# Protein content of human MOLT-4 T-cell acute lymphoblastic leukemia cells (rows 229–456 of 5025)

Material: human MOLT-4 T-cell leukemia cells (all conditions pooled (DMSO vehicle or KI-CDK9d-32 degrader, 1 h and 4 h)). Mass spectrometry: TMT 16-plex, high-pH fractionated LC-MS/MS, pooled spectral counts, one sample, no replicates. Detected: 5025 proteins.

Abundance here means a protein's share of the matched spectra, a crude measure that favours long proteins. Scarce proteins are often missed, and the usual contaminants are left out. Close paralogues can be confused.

• PSIP1 – PC4 and SFRS1-interacting protein	0.067%
• PSMC6 – 26S proteasome regulatory subunit 10B	0.067%
• G3BP1 – Ras GTPase-activating protein-binding protein 1	0.067%
• YWHAB – 14-3-3 protein beta/alpha	0.067%
• SMARCA4 – SWI/SNF-related matrix-associated actin-dependent regulator of chromatin subfamily A member 4	0.067%
• CNOT1 – CCR4-NOT transcription complex subunit 1	0.067%
• YBX1 – Y-box-binding protein 1	0.067%
• DARS1 – Aspartate--tRNA ligase, cytoplasmic	0.066%
• POLR2A – DNA-directed RNA polymerase II subunit RPB1	0.066%
• HYOU1 – Hypoxia up-regulated protein 1	0.066%
• VARS1 – Valine--tRNA ligase	0.066%
• PGD – 6-phosphogluconate dehydrogenase, decarboxylating	0.066%
• DBN1 – Drebrin	0.065%
• ARHGDIB – Rho GDP-dissociation inhibitor 2	0.065%
• MAP4 – Microtubule-associated protein 4	0.065%
• CCAR2 – Cell cycle and apoptosis regulator protein 2	0.065%
• UPF1 – Regulator of nonsense transcripts 1	0.065%
• PFAS – Phosphoribosylformylglycinamidine synthase	0.065%
• TUFM – Elongation factor Tu, mitochondrial	0.065%
• EIF5B – Eukaryotic translation initiation factor 5B	0.065%
• RPA1 – Replication protein A 70 kDa DNA-binding subunit	0.065%
• MSH2 – DNA mismatch repair protein Msh2	0.065%
• PTBP1 – Polypyrimidine tract-binding protein 1	0.065%
• ZAP70 – Tyrosine-protein kinase ZAP-70	0.065%
• SRRM1 – Serine/arginine repetitive matrix protein 1	0.065%
• TFRC – Transferrin receptor protein 1	0.065%
• PRRC2C – Protein PRRC2C	0.064%
• CANX – Calnexin	0.064%
• USP5 – Ubiquitin carboxyl-terminal hydrolase 5	0.064%
• POLD1 – DNA polymerase delta catalytic subunit	0.064%
• SAFB2 – Scaffold attachment factor B2	0.064%
• H3-3A – Histone H3.3	0.064%
• TBCA – Tubulin-specific chaperone A	0.064%
• IMPDH2 – Inosine-5'-monophosphate dehydrogenase 2	0.064%
• KARS1 – Lysine--tRNA ligase	0.064%
• RPS2 – Small ribosomal subunit protein uS5	0.064%
• XRN2 – 5'-3' exoribonuclease 2	0.063%
• PHB2 – Prohibitin-2	0.063%
• RPS4X – Small ribosomal subunit protein eS4, X isoform	0.063%
• RRM1 – Ribonucleoside-diphosphate reductase large subunit	0.063%
• DOCK2 – Dedicator of cytokinesis protein 2	0.063%
• ACIN1 – Apoptotic chromatin condensation inducer in the nucleus	0.062%
• LUC7L2 – Putative RNA-binding protein Luc7-like 2	0.062%
• ATP2A2 – Sarcoplasmic/endoplasmic reticulum calcium ATPase 2	0.062%
• ATAD3A – ATPase family AAA domain-containing protein 3A	0.062%
• ACTR3 – Actin-related protein 3	0.062%
• IARS1 – Isoleucine--tRNA ligase, cytoplasmic	0.062%
• BCLAF1 – Bcl-2-associated transcription factor 1	0.062%
• TPM4 – Tropomyosin alpha-4 chain	0.062%
• RTCB – RNA-splicing ligase RtcB homolog	0.062%
• USP7 – Ubiquitin carboxyl-terminal hydrolase 7	0.062%
• CBX3 – Chromobox protein homolog 3	0.062%
• GSS – Glutathione synthetase	0.062%
• GANAB – Neutral alpha-glucosidase AB	0.062%
• DNAJC7 – DnaJ homolog subfamily C member 7	0.061%
• TPP2 – Tripeptidyl-peptidase 2	0.061%
• BAZ1B – Tyrosine-protein kinase BAZ1B	0.061%
• PLIN3 – Perilipin-3	0.061%
• IFI16 – Gamma-interferon-inducible protein 16	0.061%
• FH – Fumarate hydratase, mitochondrial	0.061%
• PAK2 – Serine/threonine-protein kinase PAK 2	0.061%
• PDS5A – Sister chromatid cohesion protein PDS5 homolog A	0.061%
• EDC4 – Enhancer of mRNA-decapping protein 4	0.06%
• RHOA – Transforming protein RhoA	0.06%
• DDX23 – Probable ATP-dependent RNA helicase DDX23	0.06%
• EIF2S1 – Eukaryotic translation initiation factor 2 subunit 1	0.06%
• ATP1A1 – Sodium/potassium-transporting ATPase subunit alpha-1	0.06%
• RB1 – Retinoblastoma-associated protein	0.06%
• ST13 – Hsc70-interacting protein	0.06%
• HADHA – Trifunctional enzyme subunit alpha, mitochondrial	0.06%
• RPN1 – Dolichyl-diphosphooligosaccharide--protein glycosyltransferase subunit 1	0.06%
• NNT – NAD(P) transhydrogenase, mitochondrial	0.059%
• ACOT7 – Cytosolic acyl coenzyme A thioester hydrolase	0.059%
• DDX39A – ATP-dependent RNA helicase DDX39A	0.059%
• NUMA1 – Nuclear mitotic apparatus protein 1	0.059%
• CDC5L – Cell division cycle 5-like protein	0.059%
• KIF15 – Kinesin-like protein KIF15	0.059%
• NME2 – Nucleoside diphosphate kinase B	0.059%
• LONP1 – Lon protease homolog, mitochondrial	0.059%
• SUPT6H – Transcription elongation factor SPT6	0.058%
• ALDH18A1 – Delta-1-pyrroline-5-carboxylate synthase	0.058%
• RPS27A – Ubiquitin-ribosomal protein eS31 fusion protein	0.058%
• TXNRD1 – Thioredoxin reductase 1, cytoplasmic	0.058%
• HSPA1A – Heat shock 70 kDa protein 1A	0.058%
• HADH – Hydroxyacyl-coenzyme A dehydrogenase, mitochondrial	0.058%
• PBRM1 – Protein polybromo-1	0.058%
• HNRNPH3 – Heterogeneous nuclear ribonucleoprotein H3	0.058%
• ABCE1 – ATP-binding cassette sub-family E member 1	0.057%
• RPS6 – Small ribosomal subunit protein eS6	0.057%
• HMGB1 – High mobility group protein B1	0.057%
• TCOF1 – Treacle protein	0.057%
• NUDC – Nuclear migration protein nudC	0.057%
• MTA2 – Metastasis-associated protein MTA2	0.057%
• RARS1 – Arginine--tRNA ligase, cytoplasmic	0.056%
• PSMD3 – 26S proteasome non-ATPase regulatory subunit 3	0.056%
• DLD – Dihydrolipoyl dehydrogenase, mitochondrial	0.056%
• PSMC1 – 26S proteasome regulatory subunit 4	0.056%
• CTPS1 – CTP synthase 1	0.056%
• SEPTIN9 – Septin-9	0.056%
• HNRNPDL – Heterogeneous nuclear ribonucleoprotein D-like	0.056%
• PSMA6 – Proteasome subunit alpha type-6	0.056%
• MDH1 – Malate dehydrogenase, cytoplasmic	0.056%
• ACTN4 – Alpha-actinin-4	0.055%
• DDX42 – ATP-dependent RNA helicase DDX42	0.055%
• PSMC2 – 26S proteasome regulatory subunit 7	0.055%
• TXN – Thioredoxin	0.055%
• XPO1 – Exportin-1	0.055%
• SON – Protein SON	0.055%
• RALY – RNA-binding protein Raly	0.055%
• CPSF6 – Cleavage and polyadenylation specificity factor subunit 6	0.055%
• SEPTIN7 – Septin-7	0.054%
• CSDE1 – Cold shock domain-containing protein E1	0.054%
• RBM14 – RNA-binding protein 14	0.054%
• MIF – Macrophage migration inhibitory factor	0.054%
• DNM2 – Dynamin-2	0.054%
• NSUN2 – RNA cytosine C(5)-methyltransferase NSUN2	0.054%
• PPP2CA – Serine/threonine-protein phosphatase 2A catalytic subunit alpha isoform	0.054%
• TRA2B – Transformer-2 protein homolog beta	0.054%
• HNRNPR – Heterogeneous nuclear ribonucleoprotein R	0.054%
• DNAJA1 – DnaJ homolog subfamily A member 1	0.053%
• SNRNP70 – U1 small nuclear ribonucleoprotein 70 kDa	0.053%
• SLC25A6 – ADP/ATP translocase 3	0.053%
• AK2 – Adenylate kinase 2, mitochondrial	0.053%
• POLR2B – DNA-directed RNA polymerase II subunit RPB2	0.053%
• NUP153 – Nuclear pore complex protein Nup153	0.053%
• PNN – Pinin	0.053%
• PSMD1 – 26S proteasome non-ATPase regulatory subunit 1	0.053%
• ACAT2 – Acetyl-CoA acetyltransferase, cytosolic	0.053%
• LAP3 – Cytosol aminopeptidase	0.053%
• ZC3HAV1 – Zinc finger CCCH-type antiviral protein 1	0.053%
• PSME2 – Proteasome activator complex subunit 2	0.052%
• ILF2 – Interleukin enhancer-binding factor 2	0.052%
• HCLS1 – Hematopoietic lineage cell-specific protein	0.052%
• EPB41L2 – Band 4.1-like protein 2	0.052%
• PSAP – Prosaposin	0.052%
• CNDP2 – Cytosolic non-specific dipeptidase	0.052%
• ANP32A – Acidic leucine-rich nuclear phosphoprotein 32 family member A	0.052%
• ARHGEF2 – Rho guanine nucleotide exchange factor 2	0.052%
• COPB2 – Coatomer subunit beta'	0.052%
• RPL8 – Large ribosomal subunit protein uL2	0.052%
• ATXN2L – Ataxin-2-like protein	0.052%
• PSMD2 – 26S proteasome non-ATPase regulatory subunit 2	0.052%
• GLUD1 – Glutamate dehydrogenase 1, mitochondrial	0.052%
• PTPRC – Receptor-type tyrosine-protein phosphatase C	0.052%
• EIF3D – Eukaryotic translation initiation factor 3 subunit D	0.052%
• NAP1L4 – Nucleosome assembly protein 1-like 4	0.051%
• TP53BP1 – TP53-binding protein 1	0.051%
• BTF3 – Transcription factor BTF3	0.051%
• HP1BP3 – Heterochromatin protein 1-binding protein 3	0.051%
• EIF3C – Eukaryotic translation initiation factor 3 subunit C	0.051%
• ATP5F1C – ATP synthase F(1) complex subunit gamma, mitochondrial	0.051%
• SERBP1 – SERPINE1 mRNA-binding protein 1	0.051%
• KIF4A – Chromosome-associated kinesin KIF4A	0.051%
• RBM25 – RNA-binding protein 25	0.051%
• LIG1 – DNA ligase 1	0.051%
• EIF4H – Eukaryotic translation initiation factor 4H	0.051%
• CDK6 – Cyclin-dependent kinase 6	0.051%
• DDX21 – Nucleolar RNA helicase 2	0.051%
• VBP1 – Prefoldin subunit 3	0.05%
• MAPRE1 – Microtubule-associated protein RP/EB family member 1	0.05%
• SKP1 – S-phase kinase-associated protein 1	0.05%
• RPSA – Small ribosomal subunit protein uS2	0.05%
• HINT1 – Adenosine 5'-monophosphoramidase HINT1	0.05%
• IGF2R – Cation-independent mannose-6-phosphate receptor	0.05%
• RPL7A – Large ribosomal subunit protein eL8	0.05%
• TRAP1 – Heat shock protein 75 kDa, mitochondrial	0.05%
• EXOSC10 – Exosome complex component 10	0.049%
• UBR4 – E3 ubiquitin-protein ligase UBR4	0.049%
• RPL30 – Large ribosomal subunit protein eL30	0.049%
• RPS17 – Small ribosomal subunit protein eS17	0.049%
• LASP1 – LIM and SH3 domain protein 1	0.049%
• ANKHD1 – Ankyrin repeat and KH domain-containing protein 1	0.049%
• TOP2B – DNA topoisomerase 2-beta	0.049%
• PDS5B – Sister chromatid cohesion protein PDS5 homolog B	0.049%
• TOMM40 – Mitochondrial import receptor subunit TOM40 homolog	0.049%
• FEN1 – Flap endonuclease 1	0.049%
• LARP1 – La-related protein 1	0.049%
• GSR – Glutathione reductase, mitochondrial	0.048%
• ECH1 – Delta(3,5)-Delta(2,4)-dienoyl-CoA isomerase, mitochondrial	0.048%
• HARS1 – Histidine--tRNA ligase, cytoplasmic	0.048%
• SRP68 – Signal recognition particle subunit SRP68	0.048%
• TALDO1 – Transaldolase	0.048%
• ERAP1 – Endoplasmic reticulum aminopeptidase 1	0.048%
• HSD17B10 – 3-hydroxyacyl-CoA dehydrogenase type-2	0.048%
• TCERG1 – Transcription elongation regulator 1	0.048%
• EIF2S2 – Eukaryotic translation initiation factor 2 subunit 2	0.048%
• ESYT1 – Extended synaptotagmin-1	0.048%
• ABCF1 – ATP-binding cassette sub-family F member 1	0.048%
• NDUFS1 – NADH-ubiquinone oxidoreductase 75 kDa subunit, mitochondrial	0.048%
• UBA2 – SUMO-activating enzyme subunit 2	0.048%
• PSMA7 – Proteasome subunit alpha type-7	0.048%
• PDAP1 – 28 kDa heat- and acid-stable phosphoprotein	0.048%
• ADH5 – Alcohol dehydrogenase class-3	0.048%
• UGGT1 – UDP-glucose:glycoprotein glucosyltransferase 1	0.047%
• EVL – Ena/VASP-like protein	0.047%
• BCL11B – B-cell lymphoma/leukemia 11B	0.047%
• DBNL – Drebrin-like protein	0.047%
• PSMA3 – Proteasome subunit alpha type-3	0.047%
• EIF4G2 – Eukaryotic translation initiation factor 4 gamma 2	0.047%
• MYO18A – Unconventional myosin-XVIIIa	0.047%
• PLCG1 – 1-phosphatidylinositol 4,5-bisphosphate phosphodiesterase gamma-1	0.047%
• SRP72 – Signal recognition particle subunit SRP72	0.047%
• CAPZA1 – F-actin-capping protein subunit alpha-1	0.047%
• SF3A1 – Splicing factor 3A subunit 1	0.047%
• USO1 – General vesicular transport factor p115	0.047%
• G6PD – Glucose-6-phosphate 1-dehydrogenase	0.047%
• RPL24 – Large ribosomal subunit protein eL24	0.047%
• TNPO1 – Transportin-1	0.047%
• PPA1 – Inorganic pyrophosphatase	0.047%
• KHDRBS1 – KH domain-containing, RNA-binding, signal transduction-associated protein 1	0.047%
• FARSB – Phenylalanine--tRNA ligase beta subunit	0.047%
• CSNK2B – Casein kinase II subunit beta	0.047%
• MYBBP1A – Myb-binding protein 1A	0.047%
• FUBP3 – Far upstream element-binding protein 3	0.047%
• MYL6 – Myosin light polypeptide 6	0.047%
• LETM1 – Mitochondrial proton/calcium exchanger protein	0.046%
• LRRC47 – Leucine-rich repeat-containing protein 47	0.046%
• MAT2A – S-adenosylmethionine synthase isoform type-2	0.046%
• SART1 – U4/U6.U5 tri-snRNP-associated protein 1	0.046%
• PSMA4 – Proteasome subunit alpha type-4	0.046%
• YLPM1 – YLP motif-containing protein 1	0.046%
• DCTN2 – Dynactin subunit 2	0.046%
• NUP98 – Nuclear pore complex protein Nup98-Nup96	0.046%
• COPB1 – Coatomer subunit beta	0.046%
• EEF1B2 – Elongation factor 1-beta	0.046%
• HPRT1 – Hypoxanthine-guanine phosphoribosyltransferase	0.046%
• HDLBP – Vigilin	0.046%
• WDHD1 – WD repeat and HMG-box DNA-binding protein 1	0.046%